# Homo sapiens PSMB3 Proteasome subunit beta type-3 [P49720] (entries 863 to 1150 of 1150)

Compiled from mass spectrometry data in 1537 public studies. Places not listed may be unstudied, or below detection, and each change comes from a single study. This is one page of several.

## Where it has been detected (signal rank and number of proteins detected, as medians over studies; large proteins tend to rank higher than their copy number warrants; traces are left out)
vertebra bone marrow  #3000 of 5400 (1 study)
pancreatic neuroendocrine neoplasm  #3400 of 7000 (1 study)
urothelial cells (Homo sapiens with BK polyomavirus)  #3600 of 7500 (1 study)
D283 Med cells  #4200 of 9600 (1 study)
KM12L4a cells  #3200 of 5600 (1 study)
hippocampal graft (Homo sapiens with Mus musculus)  #3800 of 7600 (1 study)
RC-K8 cells  #3900 of 7800 (1 study)
mesangial cells  #3700 of 6800 (1 study)
K029A cells  #3800 of 6600 (1 study)
tumor  #3800 of 6200 (1 study)
kidney tubules  #3400 of 5000 (1 study)
PEO1 cells  #4200 of 6300 (1 study)
LNCaP AI cells  #4600 of 6700 (1 study)

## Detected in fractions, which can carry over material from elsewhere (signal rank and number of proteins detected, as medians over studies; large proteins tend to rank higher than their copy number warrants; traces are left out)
LNCaP cells, extracellular vesicles  #62 of 3800 (1 study)
LS1034 cells, culture medium  #100 of 5700 (1 study)
DiFi cells, extracellular nanoparticles  #49 of 1300 (1 study)
16HBE14o- cells, extracellular vesicles  #42 of 830 (1 study)
endothelial cells, extracellular vesicles  #55 of 1100 (1 study)
SW480 cells, culture medium  #120 of 3700 (2 studies, 30 to 210)
cingulate gyrus, sarkosyl-insoluble fraction  #65 of 1100 (1 study)
Brodmann area 39 cortex, sarkosyl-insoluble fraction  #71 of 1200 (1 study)
THP-1 cells, culture medium  #100 of 2000 (1 study)
MHCC97L cells, culture medium  #77 of 1100 (1 study)
Jurkat cells, extracellular vesicles  #96 of 1600 (1 study)
AC16 cells, extracellular vesicles  #120 of 2000 (1 study)
ASC52telo cells, extracellular vesicles  #190 of 3700 (1 study)
HEK293F cells, cytoplasm  #250 of 5700 (1 study)
BEAS-2B cells, cytoplasm  #210 of 3800 (1 study)
red blood cells, membrane vesicles  #69 of 410 (1 study)
red blood cells, membranes  #100 of 770 (2 studies, 76 to 130)
HEK293F cells, cytosol  #200 of 2900 (1 study)
breast fibroblasts, extracellular vesicles  #140 of 1100 (1 study)
spinal microtissues, culture medium  #120 of 830 (1 study)
MDA-MB-231 cells, cytosol  #270 of 4200 (1 study)
HEK293T cells, microsomes  #350 of 6400 (1 study)
frontal cortex, sarkosyl-insoluble fraction  #200 of 2100 (1 study)
RKO cells, culture medium  #210 of 2200 (1 study)
HCT116 cells, culture medium  #240 of 2400 (2 studies, 200 to 280)
HEK293T cells, extracellular vesicles  #250 of 2100 (2 studies)
pancreatic ductal adenocarcinoma cells, secretome  #300 of 3100 (1 study)
HPDE cells, culture medium  #240 of 2000 (1 study)
COLO 205 cells, culture medium  #260 of 2200 (1 study)
MT-2 cells, culture medium (Homo sapiens with human T-lymphotropic virus 1)  #160 of 830 (1 study)
brain microvascular endothelial cells, extracellular vesicles  #230 of 1500 (1 study)
apoptotic bodies, extracellular vesicles  #270 of 2200 (1 study)
MCF-7 cells, culture medium  #140 of 580 (1 study)
mesenchymal stromal cells, extracellular vesicles  #280 of 2200 (1 study)
NGP cells, plasma membrane  #450 of 5500 (1 study)
MDA-MB-231 cells, sheddome supernatant  #280 of 2100 (1 study)
SUIT-2 cells, culture medium  #270 of 1900 (1 study)
HT-29 cells, culture medium  #290 of 2200 (1 study)
IMR-90 cells, soluble fraction  #530 of 7100 (1 study)
tumoroids, culture medium  #180 of 760 (1 study)
RL95-2 cells, extracellular vesicles  #240 of 1400 (1 study)
pancreatic cancer cells, culture medium  #240 of 1300 (1 study)
umbilical vein endothelial cells, mitochondria  #360 of 2900 (1 study)
LoVo cells, culture medium  #320 of 2100 (1 study)
MDA-MB-231 cells, extracellular vesicles  #300 of 1800 (4 studies, 180 to 570)
C-33 A cells, cytoplasm  #330 of 2300 (1 study)
amniotic epithelial cells, culture medium  #210 of 890 (1 study)
HUVEC, culture medium  #400 of 3100 (1 study)
HNSCC cell lines, culture medium  #410 of 3000 (1 study)
HEK293 cells, extracellular vesicles  #210 of 770 (1 study)
glioblastoma cells, culture medium  #360 of 2300 (2 studies, 350 to 370)
THP-1 macrophages, culture medium  #270 of 1200 (1 study)
pancreatic cancer stem cells, culture medium  #290 of 1400 (1 study)
ascites, extracellular vesicles  #380 of 2400 (2 studies, 360 to 390)
colorectal cancer organoids, culture medium  #470 of 3700 (1 study)
HaCaT cells, culture medium  #260 of 1100 (1 study)
neuroblastoma xenograft, plasma membrane  #520 of 4300 (1 study)
MIA PaCa-2 cells, membranes  #380 of 2300 (1 study)
JEG-3 cells, extracellular vesicles (Homo sapiens with Zika virus)  #320 of 1600 (1 study)
myotubes, culture medium  #400 of 2500 (1 study)
neuroblastoma tumoroids, culture medium  #280 of 1200 (1 study)
H522 cells, culture medium  #290 of 1300 (1 study)
Caco-2 cells, culture medium  #380 of 2100 (2 studies, 340 to 420)
engineered vascular tissue, soluble extract  #760 of 8100 (1 study)
OMM2.5 cells, extracellular vesicles  #340 of 1600 (1 study)
induced pluripotent stem cells, culture medium  #340 of 1600 (1 study)
HEK293 cells, culture medium  #370 of 1900 (2 studies, 280 to 470)
amniotic mesenchymal stem cells, culture medium  #270 of 970 (1 study)
MIA PaCa-2 cells, culture medium  #440 of 2600 (2 studies, 390 to 500)
retina, lysis buffer extract  #590 of 4400 (1 study)
H2228 cells, culture medium  #320 of 1300 (1 study)
PANC-1 cells, culture medium  #420 of 2200 (2 studies, 310 to 540)
PC-3 cells, extracellular vesicles  #540 of 3600 (1 study)
H1299 cells, nuclear inclusions  #520 of 3300 (1 study)
SiHa cells, cytoplasm  #420 of 2200 (1 study)
U2OS cells, mitochondrial membranes  #560 of 3600 (1 study)
IMR-5 cells, plasma membrane  #620 of 4500 (1 study)
AGS cells, extracellular vesicles  #350 of 1400 (1 study)
foreskin fibroblasts, nucleus  #630 of 4500 (1 study)
A549 cells, late endosomes (Homo sapiens with Influenza A virus)  #800 of 7200 (1 study)
lung cancer cell lines, culture medium  #610 of 4100 (1 study)
K562 cells, NP-40-soluble fraction  #720 of 5400 (1 study)
hippocampus, lysis buffer extract  #640 of 4300 (1 study)
AsPC-1 cells, culture medium  #360 of 1300 (1 study)
BLaER1 cells, chromatin  #690 of 4800 (1 study)
colorectal cancer cell lines, culture medium  #650 of 4100 (1 study)
cerebral organoids, extracellular vesicles  #360 of 1300 (1 study)
MCF-7 cells, extracellular vesicles  #460 of 2000 (2 studies, 320 to 590)
virions (Zaire ebolavirus with Homo sapiens)  #590 of 3300 (1 study)
Kelly cells, plasma membrane  #590 of 3400 (1 study)
pancreatic cancer cell lines, culture medium  #670 of 4100 (1 study)
adipocytes, culture medium  #420 of 1600 (1 study)
fetal cortex cerebroids, cellular CHAPS-soluble fraction  #550 of 2700 (1 study)
HEK293 cells, cytosol  #620 of 3500 (1 study)
HEK293F cells, nucleus  #760 of 5100 (1 study)
foreskin fibroblasts, cytoplasm  #820 of 5900 (1 study)
3D bone model, culture medium  #510 of 2300 (1 study)
PLB-985 cells, extracellular vesicles (Homo sapiens with Aspergillus fumigatus)  #420 of 1500 (1 study)
keratinocytes, culture medium  #440 of 1600 (1 study)
dental pulp stem cells, culture medium  #530 of 2300 (1 study)
AGS cells, extracellular vesicles (Homo sapiens with Helicobacter pylori)  #440 of 1600 (1 study)
U2OS cells, mitochondria-enriched membranes  #700 of 3900 (1 study)
iPSC-derived cardiomyocytes, culture medium  #440 of 1500 (1 study)
breast cancer cell lines, culture medium  #430 of 1500 (1 study)
U2OS cells, microtubule-enriched residue  #610 of 2800 (1 study)
vascular smooth muscle cells, extracellular vesicles  #710 of 3900 (1 study)
kidney organoids, cellular fraction  #750 of 4100 (1 study)
Man-13 embryonic stem cells, culture medium  #560 of 2300 (1 study)
pancreatic stellate cells, culture medium  #540 of 2100 (1 study)
JEG-3 cells, extracellular vesicles  #480 of 1600 (1 study)
HIPEC cells, extracellular vesicles (Homo sapiens with Human betaherpesvirus 5)  #570 of 2300 (1 study)
fibroblasts, cytosol (Homo sapiens with Murine respirovirus)  #940 of 5900 (1 study)
BEAS-2B cells, nucleus  #730 of 3600 (1 study)
HCT116 cells, cytoplasm  #670 of 3000 (2 studies, 590 to 760)
HCT116 cells, nucleus  #750 of 3500 (3 studies, 450 to 1400)
MDA-MB-231 cells, culture medium  #670 of 2800 (2 studies, 580 to 760)
stem cells from human exfoliated deciduous teeth, culture medium  #590 of 2100 (1 study)
liver, microsomes  #790 of 3800 (1 study)
NB-EBC1 cells, plasma membrane  #910 of 5000 (1 study)
fibroblasts, mitochondria-enriched membranes  #710 of 3100 (1 study)
induced pluripotent stem cells, mitochondria-enriched membranes  #740 of 3300 (1 study)
fibroblasts, cytosol  #1000 of 6100 (1 study)
angular gyrus, sarkosyl-insoluble fraction  #1200 of 7500 (1 study)
SH-SY5Y cells, plasma membrane  #920 of 4600 (1 study)
HEK293 cells, soluble fraction  #890 of 4300 (1 study)
HIPEC cells, extracellular vesicles  #650 of 2200 (1 study)
umbilical vein endothelial cells, mitochondria (Homo sapiens with Acinetobacter baumannii)  #700 of 2600 (1 study)
hippocampus, RIPA buffer extract  #900 of 4200 (1 study)
MDA-MB-231 cells, nucleus  #960 of 4600 (1 study)
lung, soluble fraction  #680 of 2300 (1 study)
virions (Human betaherpesvirus 5 with Homo sapiens)  #750 of 2800 (1 study)
cancer-associated fibroblasts, culture medium  #920 of 4100 (1 study)
Huh7 cells, cytoplasm  #1100 of 5700 (1 study)
KG-1a cells, SMA-resistant membranes  #780 of 2700 (1 study)
A549 cells, early endosomes (Homo sapiens with Influenza A virus)  #1300 of 7400 (1 study)
retina, RIPA buffer extract  #1100 of 4600 (1 study)
SK-N-BE(2)-C cells, plasma membrane  #1200 of 4900 (1 study)
HCT116 cells, membranes  #1100 of 3800 (1 study)
SK-N-AS cells, plasma membrane  #1200 of 4400 (1 study)
brain white matter, myelin  #1200 of 4600 (1 study)
naive pluripotent stem cells, chromatin  #1400 of 5600 (1 study)
spinal cord, synaptoneurosomes  #1500 of 5500 (1 study)
IMR-90 cells, insoluble fraction  #1700 of 7300 (1 study)
HBEC34-KT cells, culture medium  #1500 of 5000 (1 study)

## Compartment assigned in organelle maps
proteasome  U2OS cells, Flp-In 293 cells, HEK293 cells, iPSC-CMs, CFBE41o- cells, A549 cells

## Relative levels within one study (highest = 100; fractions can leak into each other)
RKO cells 100, induced pluripotent stem cells 81, HT-29 cells 55
U-937 cells 100, MM1 cells 90, EOL-1 cells 89, SD-1 cells 86, down to ML-2 cells 43
COR-L24 cells 100, TT cells 74, SU.86.86 cells 55, KYSE-270 cells 41
Jurkat cells 100, SK-MEL-2 cells 84, MCF7 cells 82, NCI-H2030 cells 81, down to K562 cells 49
MIA PaCa-2 cells 100, AsPC-1 cells 76, SW1990 cells 73, PANC-1 cells 70, down to Panc 10.05 cells 49
fractions of neural stem cells: cytosol 100, whole 77, nucleus 30
fractions of DiFi cells: heavy extracellular vesicles 100, non-vesicular fraction 51, extracellular vesicles 4
fractions of HEK293T cells: microsomes 100, whole 59, REEP5-positive ER membrane vesicles 41
fractions of MDA-MB-231 cells: large extracellular vesicles 100, blebbisomes 78, motile vesicles 65, small extracellular vesicles 43

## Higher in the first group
extracellular vesicles isolated from human amniotic fluid; term vs second trimester gestation: 2.4x (n=6)
high-abundance-protein-depleted serum from adult humans; COVID-19 patients vs healthy controls: 1.6x (n=7)
human Calu-3 cells; SARS-CoV-2 infection (24 h) vs mock: 1.5x (n=3)
human cerebral organoids derived from stem cells; day 43 vs day 0 of differentiation: 1.5x (n=4)
human cerebral organoids derived from stem cells; day 70 vs day 0 of differentiation: 1.8x (n=4)
human cerebral organoids derived from stem cells; day 120 vs day 0 of differentiation: 1.7x (n=4)
10-week cortical organoids differentiated from human induced pluripotent stem cells vs human induced pluripotent stem cells (UCLiOO017-A-1 line); cortical organoids (IDMA medium) vs undifferentiated iPSCs: 1.6x (n=3)
crude chromatin fraction of human HEK293 cells; heat shock vs control: 4.7x (n=3)
crude chromatin fraction of human HEK293 cells; heat shock followed by recovery vs control: 4.4x (n=3)
urea-soluble insoluble fraction of human HEK293 cells transfected with huntingtin exon 1 constructs; Httex1 72Q vs Httex1 16Q: 14x (n=3)
urea-soluble insoluble fraction of human HEK293 cells transfected with huntingtin exon 1 constructs; Httex1 72Q-GFP vs GFP alone: 4.7x (n=3)
mitochondria isolated from human HEK293 cells; MG132 vs untreated, in wild type: 2.3x (n=3)
human HEK293T cells; MG132 vs DMSO in cysteine-free medium: 1.5x (n=4)
human Huh7.5 hepatoma cells transduced with lentivirus; Zika virus infection vs mock, in empty-vector control cells: 2x (n=4)
human Huh7.5 hepatoma cells transduced with lentivirus; dengue virus 2 infection vs mock, in empty-vector control cells: 1.7x (n=5)
proliferative early-passage human IMR90 lung fibroblasts; Inflachromene (5 days) vs untreated: 1.5x (n=3)
human iPSC-derived cardiomyocytes; day 60 vs day 5 of maturation, cTnC D65A mutant: 2x (n=3)
lysosomes isolated by Lyso-IP from human K562 CRISPRi cells (total lysosomal extract); ATP6V1E1 knockdown vs non-targeting control: 1.7x (n=3)
kidney organoids differentiated from human induced pluripotent stem cells; day 34 vs day 22 of differentiation: 1.6x (n=3)
immortalized human KM155C25 skeletal muscle satellite cells; differentiation day 4 (96 h) vs proliferating myoblasts (day -1): 1.3x (n=3)
airway cells laser-microdissected from human lung tissue sections; fibrotic uninvolved airways vs non-fibrotic control airways: 1.6x (n=6)
airway cells laser-microdissected from human lung tissue sections; fibrotic honeycomb airways vs non-fibrotic control airways: 2x (n=6)
serum-free culture medium of human MDA-MB-231 breast cancer cells; palbociclib (7 days) vs DMSO: 1.3x (n=3)
WHO grade I meningioma tumour tissue from patients; formalin-fixed paraffin-embedded vs fresh frozen preservation: 2.6x (n=8)
human MM.1S multiple myeloma cells; E14 (1 µM, 18 h) vs DMSO: 1.5x (n=4)
extracellular vesicles secreted by human MOLM-14 acute myeloid leukemia cells; 100 nM crenolanib vs DMSO control: 1.4x (n=3)
extracellular vesicles secreted by human MOLM-14 acute myeloid leukemia cells; 10 nM crenolanib plus 50 nM HPI-1 vs DMSO control: 1.4x (n=3)
iPSC-derived neural stem cells from human donors; 3D neurosphere culture vs 2D monolayer culture: 1.4x (n=5)
human SH-SY5Y neuroblastoma cells; differentiated vs undifferentiated, wild type: 2.1x (n=3)
skin tape strips from adults with moderate-to-severe atopic dermatitis, abrocitinib arm; abrocitinib 4 weeks vs before treatment, lesional skin: 2x (n=11)
human SKOV3 ovarian cancer cells; PIK3R2 siRNA vs nonspecific siRNA: 1.5x (n=3)
postoperative abdominal drain fluid from patients after pancreatic surgery; postoperative leakage vs no leakage, day 1 after surgery: 1.5x (n=14)
postoperative abdominal drain fluid from patients after pancreatic surgery; postoperative leakage vs no leakage, day 3 after surgery: 1.7x (n=14)
chromatin fraction of human U2OS cells; H2O2 (60 min) vs untreated: 2.2x (n=4)
human U-2 OS osteosarcoma cells; IFN-γ (24 h) vs untreated control at 24 h: 1.6x (n=3)

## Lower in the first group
human 22Rv1 prostate cancer cells vs human RWPE-1 benign prostate epithelial cells; 22Rv1 prostate cancer cells vs benign RWPE-1 cells, both in MEM: 1.6x (n=3)
migrasomes purified from human 786-O renal carcinoma cells; ITM2B knockdown vs control: 1.5x (n=3)
human A1847 ovarian cancer cells; dBET6-resistant vs parental: 1.6x (n=4)
serum from human adults depleted of abundant proteins; 4 months after COVID-19 vs acute phase: 2x (n=16)
human bone marrow-derived mesenchymal stromal cells expanded in culture; adipogenic differentiation (14 days) vs undifferentiated: 2.4x (n=5)
secreted proteins in conditioned medium of cultured human cells; STM METTL3 inhibitor vs DMSO: 2.3x (n=4)
human NCI-H1299 lung adenocarcinoma cells; PFN1 overexpression vs empty vector: 3.8x (n=3)
human HL-60 cells; ATRA (10 µM, 72 h) vs no ATRA, wild type: quantified only in WT 72 h (n=2)
human HMC3 microglial cells; narciclasine (24 h) vs DMSO: 1.8x (n=3)
human HMC3 microglial cells; Torin2 (24 h) vs DMSO: 1.5x (n=3)
human Huh7 hepatoma cells; MERS-CoV infection (24 h) vs mock: 1.3x (n=3)
human hiPSC-derived Ngn2-induced neurons vs human hiPSCs; Ngn2-induced neurons (18 days) vs hiPSCs: 2x (n=2)
H9 human embryonic stem cells differentiating into induced neurons by NGN2 induction; day 1 vs day 0 of neuronal differentiation: 1.4x (n=2)
H9 human embryonic stem cells differentiating into induced neurons by NGN2 induction; day 2 vs day 0 of neuronal differentiation: 1.4x (n=2)
H9 human embryonic stem cells differentiating into induced neurons by NGN2 induction; day 4 vs day 0 of neuronal differentiation: 1.4x (n=2)
H9 human embryonic stem cells differentiating into induced neurons by NGN2 induction; day 6 vs day 0 of neuronal differentiation: 1.5x (n=2)
human Ff-I01 iPSCs differentiated into hepatocyte-like cells in 2D culture; day 11 of differentiation vs day 0 iPSCs: 1.4x (n=3)
human Ff-I01 iPSCs differentiated into hepatocyte-like cells in 2D culture; day 13 of differentiation vs day 0 iPSCs: 1.6x (n=3)
human Ff-I01 iPSCs differentiated into hepatocyte-like cells in 2D culture; day 17 of differentiation vs day 0 iPSCs: 1.9x (n=2)
culture medium of human kidney PDGFRβ+ mesenchymal cells; TGF-β1 (96 h) vs untreated: 1.4x (n=3)
immune cell-depleted cell pellets (tumor, hepatocyte and stromal cells) from liver tissue of patients with hepatocellular carcinoma; hepatocellular carcinoma tumor vs adjacent non-tumorous liver: 1.5x (n=29)
single human MDA cells; fixed for 24 h (1) vs fresh: 1.5x (n=19)
erythrocyte membrane vesicles from human donor erythrocytes, purified by ultracentrifugation on a citrate cushion; blood frozen at -80 °C for 21 days vs fresh, ultracentrifuged vesicles: 22x (n=3)
human SKOV3-IP1 ovarian cancer cells; 500 nM decitabine vs untreated: 2x (n=3)
human SW620 colorectal cancer cells; oxaliplatin vs untreated, both with OGT knockdown: 1.5x (n=3)
human U251 glioblastoma cells under continuous temozolomide treatment; temozolomide for 6 days vs untreated: 1.8x (n=5)
tissue-engineered human veins; reconditioning with whole blood vs decellularized: 1.3x (n=15)

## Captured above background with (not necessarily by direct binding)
anti-FLAG pull-downs from human 293GP cells; FLAG-RSK3 pull-down vs empty FLAG vector pull-down: 6.2x (n=3)
immunoprecipitates from human 59M ovarian cancer cells; anti-PPP4R3B vs IgG, control shRNA: quantified only in ctrl R3B IP (n=3)
immunoprecipitates from human 59M ovarian cancer cells; anti-PPP4R3B vs IgG, CT45 shRNA: quantified only in shCT45 R3B IP (n=6)
Sid-bait resin pull-downs from human cultured cells; Sid bait pull-down vs resin without bait, untreated cells: quantified only in untreated, Sid (n=3)
streptavidin pull-downs from human HCT116 cells; PSMB4-tagged pull-down vs untagged wild-type control, not crosslinked: 820x (n=3)
streptavidin pull-downs from human HCT116 cells; RPN11-tag pull-down vs untagged wild-type control, both crosslinked: 92x (n=2)
streptavidin pull-downs from human HCT116 cells; RPN11-biotin pull-down vs untagged wild-type control, not crosslinked: 180x (n=2)
streptavidin pull-downs from human HCT116 cells; RPN1-biotin pull-down vs untagged wild-type control, not cross-linked: 860x (n=2)
streptavidin pull-downs from in situ SDA-photo-crosslinked human HCT116 cells; biotin-tagged PSMB4 pull-down vs untagged wild-type control, both crosslinked: 46x (n=3)
affinity enrichments from human HEK293 cell extracts; ubiquitin bait vs empty beads: 6.6x (n=3)
affinity enrichments from human HEK293 cell extracts; non-hydrolyzable pS65-ubiquitin bait vs empty beads: 3.4x (n=3)
streptavidin pull-downs of biotinylated proteins from human HEK293 (Flp-In T-REx) cells expressing PSMA4-miniTurbo vs streptavidin pull-downs of biotinylated proteins from human HEK293 (Flp-In T-REx) cells expressing miniTurbo alone; PSMA4-miniTurbo pull-down vs miniTurbo-only control pull-down, both untreated: 18x (n=4)
anti-FLAG Virotrap particle pull-downs from human HEK293T cells; mature ISG15 bait vs eDHFR bait, both with interferon-α for 24 h: 4.9x (n=4)
anti-FLAG Virotrap particle pull-downs from human HEK293T cells; non-conjugatable ISG15 bait vs eDHFR bait, both with interferon-α for 24 h: 5.1x (n=4)
anti-FLAG Virotrap particle pull-downs from human HEK293T cells; ISG15 precursor bait vs eDHFR bait, both with interferon-α for 24 h: 4.1x (n=4)
Strep-Tactin pull-downs from human HEK293T cell lysate; ubiquitin pull-down vs empty beads: 5.5x (n=3)
Strep-Tactin pull-downs from human HEK293T whole cell extract; Strep-tagged ubiquitin pull-down vs empty beads: 26x (n=3)
streptavidin pull-downs from human HEK293T (Flp-In T-REx 293) cells with tetracycline-induced expression of the biotin ligase BirA*, grown with biotin; PSMA4-BirA* pull-down vs BirA* alone: 29x (n=4)
streptavidin pull-downs from human HEK293T (Flp-In T-REx 293) cells with tetracycline-induced expression of the biotin ligase BirA*, grown with biotin; PSMC2-BirA* pull-down vs BirA* alone: 3.9x (n=4)
Virotrap particle anti-FLAG pull-downs from human HEK293T cells; ZFAND1 full-length pull-down vs eDHFR control: quantified only in ZFAND1 full-length (n=3)
Virotrap particle anti-FLAG pull-downs from human HEK293T cells; ZFAND1 N-terminal proteoform pull-down vs eDHFR control: quantified only in ZFAND1 proteoform (n=3)
streptavidin pull-downs of APEX2-biotinylated proteins from human HEK293T cells; lysosomal APEX2 (LAMP1) vs cytosolic APEX2 (NES): 5.2x (n=3)
streptavidin pull-downs of biotinylated proteins from human HEK293T cells transiently expressing APEX2 fusion proteins; GPER1-APEX2 proximity labelling vs APEX2-NES control: 3.1x (n=3)
streptavidin pull-downs of biotinylated proteins from human HEK293T cells transiently expressing APEX2 fusion proteins; GPER1-APEX2 with estradiol vs APEX2-NES control: 2.6x (n=3)
anti-FLAG pull-downs from human HEK293T cells co-expressing Tri1 residues 1-128-Strep; FLAG-TRAF7 WD40 pull-down vs empty FLAG vector, with Tri1 1-128-Strep co-expressed: quantified only in WD40 bait, Tri1 1-128 (n=3)
anti-FLAG pull-downs from human HEK293T cells transfected with 3xFLAG-tagged constructs; 3xFLAG-SidL-H571A pull-down vs 3xFLAG-GFP pull-down: quantified only in SidL-H571A bait (n=3)
anti-HA pull-downs from human HepG2-NTCP cells transfected with empty vector or HA-tagged hepatitis B virus core protein; HBc-HA pull-down vs empty vector control pull-down: 11x (n=3)
acyl-biotin exchange pull-downs from human umbilical vein endothelial cells (HUVEC); hydroxylamine-treated vs no-hydroxylamine control, oleic acid-treated cells: quantified only in OA +HA (n=2)
biotin-neutravidin enrichments of photo-crosslinked, clicked proteins from human SJSA-1 osteosarcoma cells; probe PP-2 vs parent compound without probe: quantified only in probe (n=4)

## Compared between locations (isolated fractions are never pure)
Homo sapiens A549 cells; late vs early endosomes, infected without amphotericin B: 2x higher (n=3)
extracellular vesicles isolated by density gradient from postmortem brain tissue of individuals with Alzheimer's disease; density fraction 4 (endo-lysosomal-enriched EVs) vs fraction 1 (plasma membrane-enriched EVs): 2.3x lower (n=8)
extracellular vesicles isolated by density gradient from postmortem brain tissue of individuals with Alzheimer's disease; density fraction 7 (mitochondria-enriched EVs) vs fraction 4 (endo-lysosomal-enriched EVs): 1.7x lower (n=8)
extracellular vesicles isolated by density gradient from postmortem brain tissue of individuals with Alzheimer's disease; density fraction 8 vs fraction 1: 1.5x lower (n=5)
Homo sapiens culture medium; CAF secretome vs colorectal cancer cell secretome: 1.3x lower (n=9)
Homo sapiens CD4+ T cells; nucleus vs cytosol, resting cells: 3.8x lower (n=3)
Homo sapiens CD4+ T cells; membrane/organelle fraction vs cytosol, resting cells: 2.2x lower (n=3)
Homo sapiens cultured cells; nucleus vs cytoplasm in mock-infected cells: 2.5x lower (n=4)
conditioned medium of human DiFi colorectal cancer cells; exomeres vs extracellular vesicle pellet, 2D culture: 2.5x higher (n=3)
conditioned medium of human DiFi colorectal cancer cells; supermeres vs extracellular vesicle pellet, 2D culture: 6.1x lower (n=3)
conditioned medium of human DiFi colorectal cancer cells; exomeres vs extracellular vesicle pellet, 3D culture: 2.9x higher (n=3)
conditioned medium of human DiFi colorectal cancer cells; supermeres vs extracellular vesicle pellet, 3D culture: 6.5x lower (n=3); this study has 2 more such comparisons
laser-capture microdissected formalin-fixed lung tissue from humans; fibroblastic foci vs IPF alveoli: 4x lower (n=12)
Homo sapiens foreskin fibroblasts; nuclear vs cytoplasmic fraction, mock-infected: 1.7x higher (n=3)
Homo sapiens HEK293F cells; nuclear fraction vs cytoplasmic fraction: 2.7x lower (n=4)
human HEK293T cells expressing cleavable epitope-tagged REEP5; microsomes vs cell lysate: 1.6x higher (n=3)
human HEK293T cells expressing cleavable epitope-tagged SEC61b; microsomes vs cell lysate: 1.4x higher (n=3)
Homo sapiens; HT-29 cells vs iPSCs: 1.5x lower (n=3)
Homo sapiens; liver sinusoidal endothelial cells vs hepatocytes: 1.7x lower (n=3)
extracellular vesicles from human MDA-MB-231 breast cancer cells; MoVes vs small EVs: 1.6x higher (n=3)
serum-free conditioned medium of human MRC5 lung fibroblasts; extracellular vesicle fraction vs soluble factor fraction: 7.1x lower (n=5)
human neural stem cells; nucleus vs whole cell input: 2.4x lower (n=4)
human neural stem cells; nucleus vs cytosol: 3.3x lower (n=4)
Homo sapiens; ductal organoids vs exocrine tissue: 7.7x higher (n=2)
human SW480 colorectal cancer cells; small extracellular vesicles vs cell lysate: 2.5x lower (n=3)
human SW480 colorectal cancer cells; small membrane-bound remnants vs cell lysate: 1.8x lower (n=3)
human SW620 colorectal cancer cells; small extracellular vesicles vs cell lysate: 7.1x lower (n=3)
human SW620 colorectal cancer cells; large extracellular vesicles vs cell lysate: 3.5x lower (n=3)
human SW620 colorectal cancer cells; small membrane-bound remnants vs cell lysate: 3.3x lower (n=3)

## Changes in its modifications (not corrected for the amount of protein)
K77 ubiquitination (GlyGly-Lys) (P49720): human A549-ACE2 cells; SARS-CoV-2 infection (24 h) vs mock: 2.2x lower (n=4)